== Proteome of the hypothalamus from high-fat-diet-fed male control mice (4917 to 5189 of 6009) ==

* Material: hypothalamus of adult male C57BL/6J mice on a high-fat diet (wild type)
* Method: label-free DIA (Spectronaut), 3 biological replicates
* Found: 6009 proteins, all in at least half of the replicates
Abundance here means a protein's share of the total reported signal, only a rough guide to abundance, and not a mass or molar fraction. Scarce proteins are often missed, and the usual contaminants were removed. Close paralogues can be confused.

rank,gene,protein_name,amount (ppm),found_in
4917,Qrsl1,"Glutamyl-tRNA(Gln) amidotransferase subunit A, mitochondrial",6.1,3/3
4918,Aox3,Aldehyde oxidase 3,6.1,3/3
4919,C1qa,Complement C1q subcomponent subunit A,6.1,3/3
4920,Fam8a1,RDD domain-containing protein,6.1,3/3
4921,Appl2,DCC-interacting protein 13-beta,6.1,3/3
4922,Tmeff2,Tomoregulin-2,6.1,3/3
4923,Ppcdc,Phosphopantothenoylcysteine decarboxylase,6.1,3/3
4924,Gls2,"Glutaminase liver isoform, mitochondrial",6.1,3/3
4925,Pnkp,Bifunctional polynucleotide phosphatase/kinase,6,3/3
4926,Mrpl3,Large ribosomal subunit protein uL3m,6,3/3
4927,Mcmbp,Mini-chromosome maintenance complex-binding protein,6,3/3
4928,Chchd4,Mitochondrial intermembrane space import and assembly protein 40,6,3/3
4929,Kndc1,Kinase non-catalytic C-lobe domain-containing protein 1,6,3/3
4930,Abcd2,ATP-binding cassette sub-family D member 2,6,3/3
4931,Cnst,Consortin,6,3/3
4932,Aadat,"Kynurenine/alpha-aminoadipate aminotransferase, mitochondrial",6,2/3
4933,Azi2,5-azacytidine-induced protein 2,6,3/3
4934,Ercc4,DNA repair endonuclease XPF,6,3/3
4935,Alg5,Dolichyl-phosphate beta-glucosyltransferase,6,3/3
4936,Gatad2a,Transcriptional repressor p66 alpha,6,3/3
4937,Cfi,Complement factor I,6,3/3
4938,Samd4b,Protein Smaug homolog 2,6,3/3
4939,Adipoq,Adiponectin,6,3/3
4940,Pdgfrb,Platelet-derived growth factor receptor beta,6,3/3
4941,Frmd8,FERM domain-containing protein 8,6,3/3
4942,Smarcal1,SWI/SNF-related matrix-associated actin-dependent regulator of chromatin subfamily A-like protein 1,5.9,3/3
4943,Sox10,Transcription factor SOX-10,5.9,3/3
4944,Selenop,Selenoprotein P,5.9,3/3
4945,Enah,Protein enabled homolog,5.9,3/3
4946,Mkrn2,E3 ubiquitin-protein ligase makorin-2,5.9,3/3
4947,Adarb1,Double-stranded RNA-specific editase 1,5.9,3/3
4948,Tcof1,Treacle protein,5.9,3/3
4949,Plekha7,Pleckstrin homology domain-containing family A member 7,5.9,3/3
4950,Ubr2,E3 ubiquitin-protein ligase UBR2,5.9,3/3
4951,Diaph2,Protein diaphanous homolog 2,5.9,3/3
4952,Sap18,Histone deacetylase complex subunit SAP18,5.9,3/3
4953,St3gal2,"CMP-N-acetylneuraminate-beta-galactosamide-alpha-2,3-sialyltransferase 2",5.9,3/3
4954,Eml6,Echinoderm microtubule-associated protein-like 6,5.9,3/3
4955,Cptp,Ceramide-1-phosphate transfer protein,5.9,3/3
4956,Znf148,Zinc finger protein 148,5.9,3/3
4957,Ankrd13a,Ankyrin repeat domain-containing protein 13A,5.9,3/3
4958,Ncbp3,Nuclear cap-binding protein subunit 3,5.9,3/3
4959,Plod3,Multifunctional procollagen lysine hydroxylase and glycosyltransferase LH3,5.9,3/3
4960,Ppp1r3e,Protein phosphatase 1 regulatory subunit 3E,5.9,3/3
4961,Mkln1,Muskelin,5.9,3/3
4962,Agbl4,"Isoform of Q09LZ8, Peptidase_M14 domain-containing protein",5.9,3/3
4963,Dab2,Disabled homolog 2,5.9,3/3
4964,Hykk,Hydroxylysine kinase,5.8,3/3
4965,Myo9a,Unconventional myosin-IXa,5.8,3/3
4966,Grin3a,"Glutamate receptor ionotropic, NMDA 3A",5.8,3/3
4967,Map4k3,Mitogen-activated protein kinase kinase kinase kinase 3,5.8,3/3
4968,Ptcd2,"Pentatricopeptide repeat-containing protein 2, mitochondrial",5.8,3/3
4969,Wasf2,Actin-binding protein WASF2,5.8,3/3
4970,Lima1,LIM domain and actin-binding protein 1,5.8,3/3
4971,Pja1,E3 ubiquitin-protein ligase Praja-1,5.8,3/3
4972,Cux1,Protein CASP,5.8,3/3
4973,Tmem63c,Osmosensitive cation channel TMEM63C,5.8,3/3
4974,Mfsd10,Major facilitator superfamily domain-containing protein 10,5.8,3/3
4975,Lamtor2,Ragulator complex protein LAMTOR2,5.8,3/3
4976,Stk10,Serine/threonine-protein kinase 10,5.8,3/3
4977,Itfg2,KICSTOR complex protein ITFG2,5.8,3/3
4978,Glmn,Glomulin,5.8,3/3
4979,Fastkd2,"FAST kinase domain-containing protein 2, mitochondrial",5.8,3/3
4980,Afg1l,AFG1-like ATPase,5.8,3/3
4981,Rtl1,Retrotransposon-like protein 1,5.8,3/3
4982,Ash2l,Set1/Ash2 histone methyltransferase complex subunit ASH2,5.8,3/3
4983,Sorl1,Sortilin-related receptor,5.8,3/3
4984,Ngp,Neutrophilic granule protein,5.7,2/3
4985,Gosr2,Golgi SNAP receptor complex member 2,5.7,3/3
4986,Apip,Methylthioribulose-1-phosphate dehydratase,5.7,3/3
4987,C9orf72,Guanine nucleotide exchange factor C9orf72 homolog,5.7,3/3
4988,Clns1a,Methylosome subunit pICln,5.7,3/3
4989,Cd151,CD151 antigen,5.7,3/3
4990,Capn7,Calpain-7,5.7,3/3
4991,Sorcs3,VPS10 domain-containing receptor SorCS3,5.7,3/3
4992,Hnf1a,Hepatocyte nuclear factor 1-alpha,5.7,3/3
4993,Lama2,Laminin subunit alpha-2,5.7,3/3
4994,Kctd4,BTB/POZ domain-containing protein KCTD4,5.7,3/3
4995,Mrps12,Small ribosomal subunit protein uS12m,5.7,3/3
4996,Srsf9,Serine/arginine-rich splicing factor 9,5.7,3/3
4997,Frg1,Protein FRG1,5.7,3/3
4998,Dennd6b,Protein DENND6B,5.7,3/3
4999,Mtif2,"Translation initiation factor IF-2, mitochondrial",5.7,3/3
5000,Optn,Optineurin,5.6,3/3
5001,Tex10,Testis-expressed protein 10,5.6,3/3
5002,Bin2,Bridging integrator 2,5.6,3/3
5003,Vstm2a,V-set and transmembrane domain-containing protein 2A,5.6,3/3
5004,Igsf9b,Protein turtle homolog B,5.6,3/3
5005,Gm4788,Predicted gene 4788,5.6,3/3
5006,Med15,Mediator of RNA polymerase II transcription subunit 15,5.6,3/3
5007,Cfap20,Cilia- and flagella-associated protein 20,5.6,3/3
5008,Cibar1,CBY1-interacting BAR domain-containing protein 1,5.6,3/3
5009,Pus1,Pseudouridylate synthase 1 homolog,5.6,3/3
5010,Mindy1,Ubiquitin carboxyl-terminal hydrolase MINDY-1,5.6,3/3
5011,Rela,Transcription factor p65,5.6,3/3
5012,Trrap,"Isoform of Q80YV3, Transformation/transcription domain-associated protein",5.6,3/3
5013,Mdn1,Midasin,5.6,3/3
5014,Ctif,"Isoform of Q6PEE2, MIF4G domain-containing protein",5.6,3/3
5015,Gbp6,Guanylate-binding protein 6,5.6,3/3
5016,Prmt9,Protein arginine N-methyltransferase 9,5.6,3/3
5017,Golgb1,"Golgi autoantigen, golgin subfamily b, macrogolgin 1",5.6,3/3
5018,Ccdc97,Coiled-coil domain-containing protein 97,5.6,3/3
5019,Rdh13,Retinol dehydrogenase 13,5.6,3/3
5020,Traf6,TNF receptor-associated factor 6,5.6,3/3
5021,Mrpl41,Large ribosomal subunit protein mL41,5.6,3/3
5022,Smg1,Serine/threonine-protein kinase SMG1,5.6,3/3
5023,Mrpl19,Large ribosomal subunit protein bL19m,5.6,3/3
5024,Usp34,Ubiquitin carboxyl-terminal hydrolase 34,5.5,3/3
5025,Cfh,Complement factor H,5.5,3/3
5026,Naa35,"N-alpha-acetyltransferase 35, NatC auxiliary subunit",5.5,3/3
5027,Smarca4,SWI/SNF-related matrix-associated actin-dependent regulator of chromatin subfamily A member 4,5.5,3/3
5028,Tbl2,Transducin beta-like protein 2,5.5,3/3
5029,Dnajb12,DnaJ homolog subfamily B member 12,5.5,3/3
5030,Grm8,Metabotropic glutamate receptor 8,5.5,3/3
5031,Cyp20a1,Cytochrome P450 20A1,5.5,3/3
5032,Nol6,Nucleolar protein 6,5.5,3/3
5033,Fam91a1,Protein FAM91A1,5.5,3/3
5034,Dync2h1,Cytoplasmic dynein 2 heavy chain 1,5.5,3/3
5035,Nectin2,Nectin-2,5.5,3/3
5036,Zpr1,Zinc finger protein ZPR1,5.5,3/3
5037,Cuta,Protein CutA,5.5,3/3
5038,Vezt,Vezatin,5.5,3/3
5039,Aqr,RNA helicase aquarius,5.5,3/3
5040,Rps6ka1,Ribosomal protein S6 kinase alpha-1,5.5,3/3
5041,Nat8f1,"Isoform of Q9JIZ0, N-acetyltransferase 8 (GCN5-related) family member 1",5.5,3/3
5042,Zc3h11a,Zinc finger CCCH domain-containing protein 11A,5.5,3/3
5043,Dgkh,"Isoform of D3YXJ0, Diacylglycerol kinase",5.5,3/3
5044,Tmem161a,Transmembrane protein 161A,5.5,3/3
5045,Nwd2,NACHT and WD repeat domain-containing protein 2,5.5,3/3
5046,Prpf40b,Pre-mRNA-processing factor 40 homolog B,5.5,3/3
5047,Zbtb20,Zinc finger and BTB domain-containing protein 20,5.4,3/3
5048,Mrps11,Small ribosomal subunit protein uS11m,5.4,3/3
5049,Stx2,Syntaxin-2,5.4,3/3
5050,Tbc1d22a,TBC1 domain family member 22A,5.4,3/3
5051,Ttn,"Isoform of A2ASS6, Titin",5.4,3/3
5052,Noc2l,"Isoform of Q9WV70, Nucleolar complex protein 2 homolog",5.4,3/3
5053,Sike1,Suppressor of IKBKE 1,5.4,3/3
5054,Cmya5,"Isoform of Q70KF4, Cardiomyopathy-associated protein 5",5.4,2/3
5055,Mtmr10,Myotubularin-related protein 10,5.4,3/3
5056,Parl,"Presenilin-associated rhomboid-like protein, mitochondrial",5.4,3/3
5057,Ttyh3,Protein tweety homolog 3,5.4,3/3
5058,Plin4,"Isoform of O88492, Perilipin-4",5.4,3/3
5059,Osbpl10,Oxysterol-binding protein-related protein 10,5.4,3/3
5060,Seh1l,Nucleoporin SEH1,5.4,3/3
5061,Txlna,Alpha-taxilin,5.4,3/3
5062,Mrpl16,Large ribosomal subunit protein uL16m,5.4,3/3
5063,Farp2,"FERM, ARHGEF and pleckstrin domain-containing protein 2",5.4,3/3
5064,Dhrs13,Dehydrogenase/reductase SDR family member 13,5.4,3/3
5065,Insr,Insulin receptor,5.3,3/3
5066,Hdac1,Histone deacetylase 1,5.3,3/3
5067,Znrf1,E3 ubiquitin-protein ligase ZNRF1,5.3,3/3
5068,Wdr73,Integrator complex assembly factor WDR73,5.3,3/3
5069,Tenm3,Teneurin-3,5.3,3/3
5070,Smchd1,Structural maintenance of chromosomes flexible hinge domain-containing protein 1,5.3,3/3
5071,Bod1,Biorientation of chromosomes in cell division protein 1,5.3,3/3
5072,Wdr33,pre-mRNA 3' end processing protein WDR33,5.3,3/3
5073,Rtf1,RNA polymerase-associated protein RTF1 homolog,5.3,3/3
5074,Ica1l,Islet cell autoantigen 1-like protein,5.3,3/3
5075,Rpa1,Replication protein A 70 kDa DNA-binding subunit,5.3,3/3
5076,Lbr,Delta(14)-sterol reductase LBR,5.3,3/3
5077,Ccdc47,PAT complex subunit CCDC47,5.3,3/3
5078,Pex6,Peroxisomal ATPase PEX6,5.3,3/3
5079,Dnajc12,DnaJ homolog subfamily C member 12,5.3,3/3
5080,Dipk1b,Divergent protein kinase domain 1B,5.3,3/3
5081,Amacr,Alpha-methylacyl-CoA racemase,5.3,3/3
5082,Elp6,Elongator complex protein 6,5.3,3/3
5083,Lztfl1,Leucine zipper transcription factor-like protein 1,5.3,3/3
5084,Ogfrl1,Opioid growth factor receptor-like protein 1,5.3,3/3
5085,Usp30,Ubiquitin carboxyl-terminal hydrolase 30,5.3,3/3
5086,Erg28,Ergosterol biosynthetic protein 28 homolog,5.3,3/3
5087,Man1b1,"Endoplasmic reticulum mannosyl-oligosaccharide 1,2-alpha-mannosidase",5.3,3/3
5088,Tle3,Transducin-like enhancer protein 3,5.2,3/3
5089,Tnfrsf21,Tumor necrosis factor receptor superfamily member 21,5.2,3/3
5090,Cpsf2,Cleavage and polyadenylation specificity factor subunit 2,5.2,3/3
5091,Mme,Neprilysin,5.2,3/3
5092,5730455P16Rik,Protein Njmu-R1,5.2,3/3
5093,Trmt11,tRNA (guanine(10)-N(2))-methyltransferase TRMT11,5.2,3/3
5094,Pf4,Platelet factor 4,5.2,3/3
5095,Adck1,AarF domain-containing protein kinase 1,5.2,3/3
5096,Xrcc6,X-ray repair cross-complementing protein 6,5.2,3/3
5097,Pex16,Peroxisomal membrane protein PEX16,5.2,3/3
5098,Epg5,Ectopic P granules protein 5 homolog,5.2,3/3
5099,Fat1,"Isoform of A0A1L1SQU7, FAT atypical cadherin 1",5.2,3/3
5100,Senp7,Sentrin-specific protease 7,5.2,3/3
5101,Etnk1,Ethanolamine kinase 1,5.2,3/3
5102,Atxn1,Ataxin-1,5.2,3/3
5103,Slc35f6,Solute carrier family 35 member F6,5.2,3/3
5104,Mief1,Mitochondrial dynamics protein MID51,5.2,3/3
5105,ENSMUSG00000116563,"Predicted gene, 56451",5.2,3/3
5106,Nr3c1,Glucocorticoid receptor,5.2,3/3
5107,Meak7,MTOR-associated protein MEAK7,5.2,3/3
5108,Ppp1r9b,Neurabin-2,5.1,3/3
5109,Anp32e,Acidic leucine-rich nuclear phosphoprotein 32 family member E,5.1,3/3
5110,Mast3,Microtubule-associated serine/threonine-protein kinase 3,5.1,3/3
5111,Cox19,Cytochrome c oxidase assembly protein COX19,5.1,3/3
5112,Ubxn7,UBX domain-containing protein 7,5.1,3/3
5113,Kti12,Protein KTI12 homolog,5.1,3/3
5114,Stab2,Stabilin-2,5.1,2/3
5115,Pank3,Pantothenate kinase 3,5.1,3/3
5116,Elac2,Zinc phosphodiesterase ELAC protein 2,5.1,3/3
5117,St3gal1,"CMP-N-acetylneuraminate-beta-galactosamide-alpha-2,3-sialyltransferase 1",5.1,2/3
5118,Fdft1,Squalene synthase,5.1,3/3
5119,Ric8b,"Isoform of Q80XE1, Synembryn-B",5.1,3/3
5120,Nkiras1,NF-kappa-B inhibitor-interacting Ras-like protein 1,5.1,3/3
5121,Dennd10,DENN domain-containing protein 10,5.1,3/3
5122,Plekhg1,"Pleckstrin homology domain-containing, family G (with RhoGef domain) member 1",5.1,3/3
5123,Cpsf3,Cleavage and polyadenylation specificity factor subunit 3,5,3/3
5124,Glra3,Glycine receptor subunit alpha-3,5,3/3
5125,Ttc38,Tetratricopeptide repeat protein 38,5,3/3
5126,Asph,Aspartyl/asparaginyl beta-hydroxylase,5,3/3
5127,Coro6,Coronin-6,5,3/3
5128,Msh6,DNA mismatch repair protein Msh6,5,3/3
5129,Zmym3,Zinc finger MYM-type protein 3,5,3/3
5130,Tcirg1,V-type proton ATPase subunit a,5,3/3
5131,Tbl1xr1,F-box-like/WD repeat-containing protein TBL1XR1,5,3/3
5132,Aars2,"Alanine--tRNA ligase, mitochondrial",5,3/3
5133,Ss18l1,Calcium-responsive transactivator,5,3/3
5134,Pip5k1a,Phosphatidylinositol 4-phosphate 5-kinase type-1 alpha,5,3/3
5135,Zc3h18,Zinc finger CCCH domain-containing protein 18,5,3/3
5136,Pcf11,Pre-mRNA cleavage complex 2 protein Pcf11,5,3/3
5137,Nagpa,N-acetylglucosamine-1-phosphodiester alpha-N-acetylglucosaminidase,5,2/3
5138,Dbh,Dopamine beta-hydroxylase,5,3/3
5139,Dusp22,Dual specificity protein phosphatase 22,5,3/3
5140,Raf1,RAF proto-oncogene serine/threonine-protein kinase,5,3/3
5141,Fuom,Fucose mutarotase,5,3/3
5142,H6pd,GDH/6PGL endoplasmic bifunctional protein,5,2/3
5143,Atp11a,Phospholipid-transporting ATPase IH,5,3/3
5144,Ipo11,Importin-11,5,3/3
5145,Pelo,Protein pelota homolog,5,3/3
5146,Nsun2,RNA cytosine C(5)-methyltransferase NSUN2,5,3/3
5147,Mtus2,Microtubule-associated tumor suppressor candidate 2 homolog,5,3/3
5148,Sirt3,NAD-dependent protein deacetylase sirtuin-3,5,3/3
5149,Cd93,Complement component C1q receptor,5,3/3
5150,Fam110b,Protein FAM110B,5,3/3
5151,Arfgap3,ADP-ribosylation factor GTPase-activating protein 3,5,3/3
5152,Ivns1abp,Influenza virus NS1A-binding protein homolog,5,3/3
5153,Gnai3,Guanine nucleotide-binding protein G(i) subunit alpha-3,5,3/3
5154,Rcc1l,RCC1-like G exchanging factor-like protein,4.9,3/3
5155,Foxp1,"Isoform of P58462, Fork-head domain-containing protein",4.9,2/3
5156,Nqo2,Ribosyldihydronicotinamide dehydrogenase [quinone],4.9,3/3
5157,Ahsa2,Activator of 90 kDa heat shock protein ATPase homolog 2,4.9,3/3
5158,Nup214,Nuclear pore complex protein Nup214,4.9,3/3
5159,Cog1,Conserved oligomeric Golgi complex subunit 1,4.9,3/3
5160,Fmnl1,Formin-like protein 1,4.9,3/3
5161,Hgsnat,Heparan-alpha-glucosaminide N-acetyltransferase,4.9,3/3
5162,Gramd4,GRAM domain-containing protein 4,4.9,3/3
5163,Zscan26,Zinc finger and SCAN domain-containing protein 26,4.9,3/3
5164,Ssh1,Protein phosphatase Slingshot homolog 1,4.9,3/3
5165,Nup133,Nuclear pore complex protein Nup133,4.9,3/3
5166,Garem1,GRB2-associated and regulator of MAPK protein,4.9,3/3
5167,Lsg1,Large subunit GTPase 1 homolog,4.9,3/3
5168,F5,Coagulation factor V,4.9,3/3
5169,Stard7,"StAR-related lipid transfer protein 7, mitochondrial",4.9,3/3
5170,Smndc1,Survival of motor neuron-related-splicing factor 30,4.9,3/3
5171,Pmm2,Phosphomannomutase 2,4.9,3/3
5172,Kat7,Histone acetyltransferase KAT7,4.9,3/3
5173,Usp20,Ubiquitin carboxyl-terminal hydrolase 20,4.9,3/3
5174,Kifc2,Kinesin-like protein KIFC2,4.9,3/3
5175,Specc1l,Cytospin-A,4.9,3/3
5176,Cfd,Complement factor D,4.9,3/3
5177,Maged1,Melanoma-associated antigen D1,4.9,3/3
5178,Acsl5,Long-chain-fatty-acid--CoA ligase 5,4.9,3/3
5179,Tapbp,Tapasin,4.9,3/3
5180,Pnpla7,Patatin-like phospholipase domain-containing protein 7,4.9,3/3
5181,Tmem120a,Transmembrane protein 120A,4.9,3/3
5182,Ap4m1,AP-4 complex subunit mu-1,4.9,3/3
5183,Retreg1,Reticulophagy regulator 1,4.8,3/3
5184,Nxf1,Nuclear RNA export factor 1,4.8,3/3
5185,Plekha6,Pleckstrin homology domain-containing family A member 6,4.8,3/3
5186,Pcna,Proliferating cell nuclear antigen,4.8,3/3
5187,Prkag1,5'-AMP-activated protein kinase subunit gamma-1,4.8,3/3
5188,Man2b1,Lysosomal alpha-mannosidase,4.8,3/3
5189,Garnl3,GTPase-activating Rap/Ran-GAP domain-like protein 3,4.8,3/3